## Effect of brefeldin A on the gamma2-COP proximity interactome in mouse P19 cells

Mouse P19 cells lacking endogenous gamma2-COP were rescued with a gamma2-COP–ultraID fusion, then treated with brefeldin A or mock-treated before 4 h of proximity biotinylation. Brefeldin A inhibits the Arf1 activator GBF1, causing coatomer to detach from Golgi membranes. Proteins whose labelling falls after treatment are therefore likely partners that gamma2-COP contacts on membranes.

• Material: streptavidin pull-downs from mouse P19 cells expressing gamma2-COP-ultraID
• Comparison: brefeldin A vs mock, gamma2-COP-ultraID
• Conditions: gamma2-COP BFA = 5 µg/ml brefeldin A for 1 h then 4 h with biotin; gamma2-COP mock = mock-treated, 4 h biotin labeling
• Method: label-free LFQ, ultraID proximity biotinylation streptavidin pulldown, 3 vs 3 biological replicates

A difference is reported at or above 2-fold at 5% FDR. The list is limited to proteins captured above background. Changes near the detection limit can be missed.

Of 132 proteins tested, none was higher and 8 lower in “gamma2-COP BFA” than in “gamma2-COP mock”.

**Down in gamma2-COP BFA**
gene	protein name	fold
Golgb1	Golgin B1	64x
Arcn1	Coatomer subunit delta	7.1x
Copb2	Coatomer subunit beta'	5.9x
Copa	Coatomer subunit alpha	4.5x

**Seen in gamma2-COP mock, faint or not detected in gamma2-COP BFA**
symbol	protein name	replicates detected
Arfgap2	ADP-ribosylation factor GTPase-activating protein 2	3/3
Scyl1	N-terminal kinase-like protein	3/3
Gosr1	Golgi SNAP receptor complex member 1	3/3
Gcc1	GRIP and coiled-coil domain-containing protein 1	3/3

Decreases after brefeldin A concentrate on the golgins Golgb1 and Gcc1, the Golgi SNARE Gosr1, ArfGAP2, Scyl1 and the coatomer subunits Arcn1, Copb2 and Copa, all of which are associated with COPI coats at the Golgi.